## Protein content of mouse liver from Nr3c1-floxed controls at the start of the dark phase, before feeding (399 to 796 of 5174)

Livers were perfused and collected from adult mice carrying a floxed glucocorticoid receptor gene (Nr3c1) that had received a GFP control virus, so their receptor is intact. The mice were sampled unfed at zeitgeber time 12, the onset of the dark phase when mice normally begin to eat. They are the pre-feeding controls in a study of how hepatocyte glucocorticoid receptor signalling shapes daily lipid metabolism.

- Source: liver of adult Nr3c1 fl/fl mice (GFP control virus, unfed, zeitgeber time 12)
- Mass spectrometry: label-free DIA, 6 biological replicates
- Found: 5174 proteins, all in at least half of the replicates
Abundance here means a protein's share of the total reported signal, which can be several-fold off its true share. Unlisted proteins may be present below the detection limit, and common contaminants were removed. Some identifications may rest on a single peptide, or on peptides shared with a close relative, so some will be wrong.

| gene name | share (ppm) | detected in |
| --- | --- | --- |
| Sephs2 | 500 | 6/6 |
| Dhrs1 | 490 | 6/6 |
| Tada2a | 490 | 6/6 |
| Rpl21 | 490 | 6/6 |
| Ldhd | 490 | 6/6 |
| Dlst | 490 | 6/6 |
| Mical3 | 490 | 6/6 |
| Mblac2 | 490 | 6/6 |
| Rpl10 | 490 | 6/6 |
| Rplp0 | 490 | 6/6 |
| Fkbp5 | 480 | 6/6 |
| Khk | 480 | 6/6 |
| Ephx1 | 480 | 6/6 |
| Ebp | 480 | 6/6 |
| Rps12 | 480 | 6/6 |
| Sugp2 | 480 | 6/6 |
| Ehhadh | 480 | 6/6 |
| Mtarc1 | 480 | 6/6 |
| Acot13 | 480 | 6/6 |
| Acss2 | 480 | 6/6 |
| Ndufa12 | 470 | 6/6 |
| Suox | 470 | 6/6 |
| Atp5mf | 470 | 6/6 |
| Ndufv2 | 460 | 6/6 |
| Ethe1 | 460 | 6/6 |
| Eef1b | 460 | 6/6 |
| Hnrnpu | 460 | 6/6 |
| Ndufv1 | 460 | 6/6 |
| Nme1 | 450 | 6/6 |
| Rcc1 | 450 | 6/6 |
| Ndufv3 | 450 | 6/6 |
| Mtmr10 | 450 | 6/6 |
| Pmpcb | 450 | 6/6 |
| Cpt2 | 450 | 6/6 |
| Cycs | 450 | 6/6 |
| Rab1a | 450 | 6/6 |
| Polr1b | 450 | 6/6 |
| Psma4 | 450 | 6/6 |
| Nipsnap2 | 450 | 6/6 |
| Cblb | 440 | 4/6 |
| Aldh1b1 | 440 | 6/6 |
| Hint2 | 440 | 6/6 |
| Akr7a2 | 440 | 6/6 |
| Eif5a | 440 | 6/6 |
| Aifm1 | 430 | 6/6 |
| Sult1d1 | 430 | 6/6 |
| Acadvl | 430 | 6/6 |
| Hsd17b8 | 430 | 6/6 |
| Rpl4 | 430 | 6/6 |
| Gdi2 | 430 | 6/6 |
| Arl6ip1 | 430 | 6/6 |
| Cbs | 420 | 6/6 |
| Hnrnpk | 420 | 6/6 |
| Idh2 | 420 | 6/6 |
| Abcd3 | 420 | 6/6 |
| Rps6 | 420 | 6/6 |
| Rpl36 | 420 | 6/6 |
| Pcca | 410 | 6/6 |
| Psma7 | 410 | 6/6 |
| Amacr | 410 | 6/6 |
| Sec14l4 | 410 | 6/6 |
| Hsd17b13 | 410 | 6/6 |
| Vdac2 | 410 | 6/6 |
| Slc25a15 | 410 | 6/6 |
| Hacl1 | 410 | 6/6 |
| Itch | 410 | 6/6 |
| Ndufb10 | 410 | 6/6 |
| Dpp4 | 410 | 6/6 |
| Dhrs4 | 410 | 6/6 |
| Mug1 | 400 | 6/6 |
| Hsp90aa1 | 400 | 6/6 |
| Gstm2 | 400 | 6/6 |
| Slc10a1 | 400 | 6/6 |
| Ywhaq | 400 | 6/6 |
| Gys2 | 400 | 6/6 |
| Alad | 400 | 6/6 |
| Q91V76 | 400 | 6/6 |
| Hagh | 400 | 6/6 |
| Iah1 | 400 | 6/6 |
| Pcyt2 | 400 | 6/6 |
| B2m | 390 | 6/6 |
| Pdha1 | 390 | 6/6 |
| Ncl | 390 | 6/6 |
| Cnot1 | 390 | 6/6 |
| Gbe1 | 390 | 6/6 |
| Rpl34 | 390 | 6/6 |
| Psmb6 | 390 | 6/6 |
| Lrp1 | 390 | 6/6 |
| Lamp2 | 390 | 6/6 |
| Sec61b | 390 | 6/6 |
| Tecr | 390 | 6/6 |
| Mpst | 390 | 6/6 |
| Atp5mg | 390 | 6/6 |
| Gsta4 | 390 | 6/6 |
| Agmat | 380 | 6/6 |
| Rrbp1 | 380 | 6/6 |
| Rpn2 | 380 | 6/6 |
| Prodh | 380 | 6/6 |
| Usp7 | 380 | 6/6 |
| Atp5f1e | 380 | 6/6 |
| Ogn | 380 | 6/6 |
| Gpi | 380 | 6/6 |
| Tgm2 | 380 | 6/6 |
| Dlat | 380 | 6/6 |
| Ces1 | 380 | 6/6 |
| Hibch | 380 | 6/6 |
| Myo5b | 380 | 6/6 |
| Ctsz | 380 | 6/6 |
| Reep6 | 380 | 6/6 |
| Tubb2a | 380 | 6/6 |
| H1-2 | 370 | 6/6 |
| Mettl26 | 370 | 6/6 |
| Nherf1 | 370 | 6/6 |
| Znf654 | 370 | 3/6 |
| Gstk1 | 370 | 6/6 |
| Cyp1a2 | 370 | 6/6 |
| Hspa1b | 370 | 6/6 |
| Fabp5 | 370 | 6/6 |
| Baat | 370 | 6/6 |
| Prdx2 | 360 | 6/6 |
| Ccdc88a | 360 | 6/6 |
| Pipox | 360 | 6/6 |
| Fau | 360 | 6/6 |
| Gstm3 | 360 | 6/6 |
| Cisd1 | 360 | 6/6 |
| Gclc | 360 | 6/6 |
| Afg2a | 360 | 6/6 |
| Mtatp8 | 360 | 6/6 |
| Rps10 | 360 | 6/6 |
| Gm4952 | 360 | 6/6 |
| Ssr4 | 360 | 6/6 |
| Cct5 | 360 | 6/6 |
| Mup20 | 350 | 6/6 |
| Coasy | 350 | 6/6 |
| Arf1 | 350 | 6/6 |
| Tf | 350 | 6/6 |
| Rpl30 | 350 | 6/6 |
| Ctsd | 350 | 6/6 |
| Prrc2a | 350 | 6/6 |
| Galm | 340 | 6/6 |
| Pdia5 | 340 | 6/6 |
| Bckdha | 340 | 6/6 |
| Sec61a1 | 340 | 6/6 |
| Mccc2 | 340 | 6/6 |
| Atp1b1 | 340 | 6/6 |
| Ogdh | 340 | 6/6 |
| Cct3 | 340 | 6/6 |
| Isoc2a | 330 | 6/6 |
| Ndufb5 | 330 | 6/6 |
| Ndufc2 | 330 | 6/6 |
| Amdhd1 | 330 | 6/6 |
| Dars1 | 330 | 6/6 |
| Prkcsh | 330 | 6/6 |
| Acadl | 330 | 6/6 |
| Lactb2 | 330 | 6/6 |
| Bhmt2 | 330 | 6/6 |
| Dstn | 330 | 6/6 |
| Anp32a | 320 | 6/6 |
| Rps28 | 320 | 6/6 |
| Xylb | 320 | 6/6 |
| Rps21 | 320 | 6/6 |
| Lypla1 | 320 | 6/6 |
| Pccb | 320 | 6/6 |
| Ndufa10 | 320 | 6/6 |
| H6pd | 320 | 6/6 |
| Hsd3b3 | 320 | 6/6 |
| Ttr | 320 | 6/6 |
| Ugt3a2 | 320 | 6/6 |
| Rdx | 320 | 6/6 |
| Sec31b | 310 | 6/6 |
| Aldh5a1 | 310 | 6/6 |
| Tpm3 | 310 | 6/6 |
| Lman1 | 310 | 6/6 |
| Slco1b2 | 310 | 6/6 |
| Slc38a3 | 310 | 6/6 |
| Cltc | 310 | 6/6 |
| Ddah1 | 310 | 6/6 |
| Canx | 310 | 6/6 |
| Gclm | 310 | 6/6 |
| Rpl35a | 310 | 6/6 |
| Ostc | 310 | 6/6 |
| Ttpa | 310 | 6/6 |
| Ech1 | 310 | 6/6 |
| Rdh16 | 310 | 6/6 |
| Shoc2 | 300 | 6/6 |
| Sfxn1 | 300 | 6/6 |
| Rpl29 | 300 | 6/6 |
| Ugt1a6 | 300 | 6/6 |
| Hyou1 | 300 | 6/6 |
| Fmo1 | 300 | 6/6 |
| Ndufs2 | 300 | 6/6 |
| Lrrc8d | 300 | 6/6 |
| Rps17 | 300 | 6/6 |
| Immt | 300 | 6/6 |
| Rpl32 | 300 | 6/6 |
| Ttn | 300 | 6/6 |
| Atp5me | 300 | 6/6 |
| Ces2c | 300 | 6/6 |
| Nadk2 | 300 | 6/6 |
| Arpc4 | 290 | 6/6 |
| Acadsb | 290 | 6/6 |
| Stab1 | 290 | 6/6 |
| Ganab | 290 | 6/6 |
| Pa2g4 | 290 | 6/6 |
| Eci2 | 290 | 6/6 |
| Trap1 | 290 | 6/6 |
| Psma1 | 290 | 6/6 |
| Rabgap1 | 290 | 6/6 |
| Nit2 | 290 | 6/6 |
| Pter | 290 | 6/6 |
| Stt3a | 290 | 6/6 |
| Gnb2 | 290 | 6/6 |
| St13 | 290 | 6/6 |
| Cct8 | 290 | 6/6 |
| Pgd | 290 | 6/6 |
| Tbl3 | 280 | 6/6 |
| Slco1a1 | 280 | 6/6 |
| Utp4 | 280 | 6/6 |
| Slc25a10 | 280 | 6/6 |
| Pnp | 280 | 6/6 |
| Psma2 | 280 | 6/6 |
| Col1a1 | 280 | 6/6 |
| Cmbl | 280 | 6/6 |
| Lasp1 | 280 | 6/6 |
| Myl6 | 280 | 6/6 |
| Cpox | 280 | 6/6 |
| Slc25a30 | 280 | 6/6 |
| Znf804a | 280 | 6/6 |
| Decr2 | 280 | 6/6 |
| Acot5 | 280 | 6/6 |
| Dnpep | 280 | 6/6 |
| Tars1 | 270 | 6/6 |
| Ddx5 | 270 | 6/6 |
| Mccc1 | 270 | 6/6 |
| Pdhb | 270 | 6/6 |
| Gstt3 | 270 | 6/6 |
| Cyp2c37 | 270 | 6/6 |
| Mup2 | 270 | 6/6 |
| Hspa4 | 270 | 6/6 |
| Gc | 270 | 6/6 |
| Cyp4a12a | 270 | 6/6 |
| Rplp2 | 270 | 6/6 |
| Grpel1 | 270 | 6/6 |
| Slc25a11 | 270 | 6/6 |
| Gk | 270 | 6/6 |
| Ttc38 | 270 | 6/6 |
| Psap | 270 | 6/6 |
| Mpc2 | 270 | 6/6 |
| Aox2 | 270 | 6/6 |
| Hnrnpa2b1 | 270 | 6/6 |
| Ddost | 270 | 6/6 |
| Dcxr | 270 | 6/6 |
| Asgr1 | 270 | 6/6 |
| Psma5 | 270 | 6/6 |
| Dhdh | 270 | 6/6 |
| Slc2a2 | 260 | 6/6 |
| Hebp1 | 260 | 6/6 |
| Cyp2c70 | 260 | 6/6 |
| Copa | 260 | 6/6 |
| Naxe | 260 | 6/6 |
| Trio | 260 | 6/6 |
| Tmem19 | 260 | 6/6 |
| Auh | 260 | 6/6 |
| Pls3 | 260 | 6/6 |
| Cct4 | 260 | 6/6 |
| Nqo2 | 260 | 6/6 |
| Pikfyve | 260 | 6/6 |
| Hsd17b2 | 260 | 6/6 |
| Ube2n | 260 | 6/6 |
| Cox6b1 | 260 | 6/6 |
| Rnh1 | 260 | 6/6 |
| Etnppl | 260 | 6/6 |
| Coq8a | 260 | 6/6 |
| Ndufa8 | 260 | 6/6 |
| Pgls | 260 | 6/6 |
| Pstpip2 | 260 | 6/6 |
| Uba1 | 260 | 6/6 |
| Atp8b2 | 260 | 6/6 |
| Txnl1 | 250 | 6/6 |
| Pacsin3 | 250 | 6/6 |
| Ywhaz | 250 | 6/6 |
| Lonp1 | 250 | 6/6 |
| Sec23a | 250 | 6/6 |
| Dpyd | 250 | 6/6 |
| Cyp3a13 | 250 | 6/6 |
| Txndc5 | 250 | 6/6 |
| Rpl24 | 250 | 6/6 |
| Ywhae | 250 | 6/6 |
| Nit1 | 250 | 6/6 |
| Psme1 | 250 | 6/6 |
| Sar1b | 250 | 6/6 |
| Mal2 | 250 | 6/6 |
| Acsm5 | 250 | 6/6 |
| Eif2s1 | 250 | 6/6 |
| Ndufa2 | 250 | 6/6 |
| Serpina1c | 250 | 6/6 |
| Chdh | 250 | 6/6 |
| Ndufb11 | 250 | 6/6 |
| Uqcrb | 250 | 6/6 |
| Mmut | 250 | 6/6 |
| Dhcr7 | 250 | 6/6 |
| Ndufa13 | 250 | 6/6 |
| Acad11 | 240 | 6/6 |
| Naca | 240 | 6/6 |
| Gpd1l | 240 | 6/6 |
| Slc25a22 | 240 | 6/6 |
| Asap2 | 240 | 6/6 |
| Nnt | 240 | 6/6 |
| Echdc3 | 240 | 6/6 |
| Pbld1 | 240 | 6/6 |
| Myo1b | 240 | 6/6 |
| Anxa7 | 240 | 6/6 |
| Rab11b | 240 | 6/6 |
| Lmna | 240 | 6/6 |
| Mavs | 240 | 6/6 |
| Glod4 | 240 | 6/6 |
| Rpl18a | 240 | 6/6 |
| Bckdhb | 240 | 6/6 |
| Ndufs7 | 240 | 6/6 |
| Tcp1 | 240 | 6/6 |
| Fkbp2 | 230 | 6/6 |
| Fmo4 | 230 | 6/6 |
| Psma6 | 230 | 6/6 |
| Gsr | 230 | 6/6 |
| Ctsb | 230 | 6/6 |
| Nup37 | 230 | 6/6 |
| Cox5b | 230 | 6/6 |
| Parvb | 230 | 6/6 |
| Cmpk1 | 230 | 6/6 |
| Sdhc | 230 | 6/6 |
| Hectd1 | 230 | 6/6 |
| Iqgap2 | 230 | 6/6 |
| Urad | 230 | 6/6 |
| Psmd13 | 230 | 6/6 |
| Akr1b8 | 230 | 6/6 |
| Gstm6 | 230 | 6/6 |
| Cox7c | 230 | 6/6 |
| Ndufa5 | 230 | 6/6 |
| Uqcrq | 230 | 6/6 |
| Aars1 | 230 | 6/6 |
| Idi1 | 230 | 6/6 |
| Lman2 | 230 | 6/6 |
| Xdh | 230 | 6/6 |
| Cct2 | 230 | 6/6 |
| Serac1 | 220 | 6/6 |
| Mpc1 | 220 | 6/6 |
| Acox2 | 220 | 6/6 |
| Ptges3 | 220 | 6/6 |
| Msh6 | 220 | 6/6 |
| Sqor | 220 | 6/6 |
| Aldh3a2 | 220 | 6/6 |
| Rps23 | 220 | 6/6 |
| Psmb4 | 220 | 6/6 |
| Gne | 220 | 6/6 |
| Aacs | 220 | 6/6 |
| Aadat | 220 | 6/6 |
| Naprt | 220 | 6/6 |
| Ndufa4 | 220 | 6/6 |
| Dhfr | 220 | 6/6 |
| Gckr | 220 | 6/6 |
| Cyp8b1 | 220 | 6/6 |
| Acaa1b | 220 | 6/6 |
| Ddc | 220 | 6/6 |
| Tmem14c | 220 | 6/6 |
| Vdac3 | 210 | 6/6 |
| Ferry3 | 210 | 6/6 |
| Wdr1 | 210 | 6/6 |
| Mup3 | 210 | 6/6 |
| Actr3 | 210 | 6/6 |
| Egfr | 210 | 6/6 |
| Rps24 | 210 | 6/6 |
| Abcb11 | 210 | 6/6 |
| Echdc1 | 210 | 6/6 |
| Gls2 | 210 | 6/6 |
| Macroh2a1 | 210 | 6/6 |
| Ndufa1 | 210 | 6/6 |
| Golga4 | 210 | 6/6 |
| Lta4h | 210 | 6/6 |
| Hibadh | 210 | 6/6 |
| Msra | 210 | 6/6 |
| Ndufa9 | 210 | 6/6 |
| Mvp | 210 | 6/6 |
| Arf4 | 210 | 6/6 |
| Paics | 210 | 6/6 |
| Idh3a | 210 | 6/6 |
| Abcc6 | 210 | 6/6 |
| Kyat3 | 210 | 6/6 |
| Ndufs4 | 210 | 6/6 |
| Atox1 | 200 | 6/6 |
| Npm1 | 200 | 6/6 |
| Plpbp | 200 | 6/6 |
| Sec61g | 200 | 6/6 |
| Stbd1 | 200 | 6/6 |
| Rab5c | 200 | 6/6 |
| Uqcr10 | 200 | 6/6 |
| Gnpnat1 | 200 | 6/6 |
| Hsd17b6 | 200 | 6/6 |
| Tpmt | 200 | 6/6 |